## ZNF408 Zinc finger protein 408, Homo sapiens

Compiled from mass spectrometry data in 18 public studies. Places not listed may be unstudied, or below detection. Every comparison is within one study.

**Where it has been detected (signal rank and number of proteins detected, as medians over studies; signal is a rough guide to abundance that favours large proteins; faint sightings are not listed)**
• TEX cells | #4700 of 6800 (1 study)
• MCF7 cells | #5400 of 8600 (1 study)
• OCI-Ly1 cells | #5400 of 7900 (1 study)
• 1321N1 cells | #7200 of 11000 (1 study)
• LS180 cells | #7400 of 11000 (1 study)

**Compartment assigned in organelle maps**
• nucleus | NCI-H1568 cells, NCI-H1975 cells, NCI-H727 cells

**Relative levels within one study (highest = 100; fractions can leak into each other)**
• haematopoietic and lymphoid cancer cell lines 100, stomach cancer cell lines 63, esophagus cancer cell lines 59, autonomic ganglia cancer cell lines 58, down to central nervous system cancer cell lines 32

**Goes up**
• cultured human cells (FamC set) | Torin vs DMSO | 1.6-fold (n=4)
• human HEK293T cells | MG132 vs DMSO in complete medium | 3-fold (n=4)
• human HEK293T cells | MG132 vs DMSO in cysteine-free medium | 2.2-fold (n=4)
• human HT-1080 fibrosarcoma cells | elesclomol with CuCl2 vs vehicle (DMSO) | 1.5-fold (n=3)
• human Ff-I01 iPSCs differentiated into hepatocyte-like cells in 2D culture | day 7 of differentiation vs day 0 iPSCs | 1.5-fold (n=3)
• human MDA-MB-231 breast cancer cells | WEHI-092 (6 h) vs DMSO | 4.4-fold (n=5)
• human PaTu-8902 pancreatic cancer cells | 5 uM brequinar (7 days) vs DMSO | 1.5-fold (n=3)

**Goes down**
• H9 human embryonic stem cells differentiating into induced neurons by NGN2 induction | day 8 vs day 0 of neuronal differentiation | 1.4-fold (n=2)
• H9 human embryonic stem cells differentiating into induced neurons by NGN2 induction | day 10 vs day 0 of neuronal differentiation | 1.5-fold (n=2)
• H9 human embryonic stem cells differentiating into induced neurons by NGN2 induction | day 12 vs day 0 of neuronal differentiation | 1.5-fold (n=2)
• human PANC-1 pancreatic cancer cells | RMC-7977 (168 h) vs DMSO | 2.9-fold (n=3)

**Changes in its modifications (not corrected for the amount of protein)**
• S311 phosphorylation (Q9H9D4): human cardiac myocytes (HCM) in culture | 10% serum (10 min) vs untreated | 22-fold higher (n=4)
• S336 phosphorylation (Q9H9D4): human BT-474 cells | 10% serum (10 min) vs untreated | 2.6-fold lower (n=4)
• S338 phosphorylation (Q9H9D4): human OVCAR5 ovarian cancer cells | cisplatin for 24 h vs untreated, V5-CT45 cells | 1.7-fold higher (n=4)
• S345 phosphorylation (Q9H9D4): human OVCAR5 ovarian cancer cells | cisplatin for 24 h vs untreated, V5-CT45 cells | 1.7-fold higher (n=4)
• S346 phosphorylation (Q9H9D4): human D425 medulloblastoma cells | Prostetin (250 nM, 1 h) vs DMSO, both stimulated with bFGF | 1.7-fold higher (n=3)
• T322 phosphorylation (Q9H9D4): human MIA PaCa-2 pancreatic cancer cells | MRTX1257 (24 h) vs DMSO | 1.3-fold higher (n=4)